**Glucosylceramidase (Gba1), Rattus norvegicus**

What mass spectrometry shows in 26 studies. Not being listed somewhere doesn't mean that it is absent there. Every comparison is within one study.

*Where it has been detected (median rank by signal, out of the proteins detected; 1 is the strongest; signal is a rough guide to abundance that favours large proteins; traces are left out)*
  NR8383 cells — no. 330 of 6000 (1 study)
  bone marrow mesenchymal stromal cells — no. 370 of 7300 (1 study)
  INS-1E cells — no. 640 of 6300 (2 studies, 630 to 650)
  intestinal fluid — no. 250 of 480 (1 study)
  atrial cardiomyocytes — no. 780 of 4400 (1 study)
  urine — no. 680 of 1900 (1 study)
  cardiomyocyte-neuron co-culture — no. 880 of 2500 (1 study)
  brain — no. 1600 of 6100 (2 studies, 140 to 3000)
  PC12 cells — no. 1300 of 3900 (1 study)
  hippocampus — no. 2200 of 8000 (3 studies, 1600 to 3500)
  cardiomyocytes — no. 1700 of 4000 (1 study)
  lung — no. 2600 of 7600 (2 studies, 2400 to 2800)
  spinal cord — no. 2500 of 6700 (2 studies, 1800 to 3200)
  prostate — no. 1900 of 3900 (1 study)
  kidney — no. 2800 of 7300 (3 studies, 2800 to 4300)
  glomerulus — no. 2600 of 6200 (1 study)
  liver — no. 2600 of 5300 (2 studies, 1600 to 3500)
  submandibular gland — no. 2600 of 4700 (1 study)
  kidney tubules — no. 3000 of 5900 (1 study)
  trigeminal ganglion — no. 2700 of 4800 (1 study)
  cerebral cortex — no. 2500 of 3900 (1 study)
  heart — no. 3400 of 5500 (2 studies, 2600 to 4300)

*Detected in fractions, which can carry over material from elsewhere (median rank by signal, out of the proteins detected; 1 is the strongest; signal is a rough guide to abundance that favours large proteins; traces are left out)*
  INS-1E cells, membranes — no. 410 of 9300 (1 study)
  INS-1E cells, nucleus — no. 540 of 9300 (1 study)

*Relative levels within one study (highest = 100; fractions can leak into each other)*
  fractions of INS-1E cells: nucleus 100, membranes 79, whole 46, cytoplasm 1

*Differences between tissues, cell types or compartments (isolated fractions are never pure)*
  cytoplasm vs total lysate, in Rattus norvegicus INS-1E cells: 39× lower (n=3)
  nucleus vs total lysate, in Rattus norvegicus INS-1E cells: 2× higher (n=3)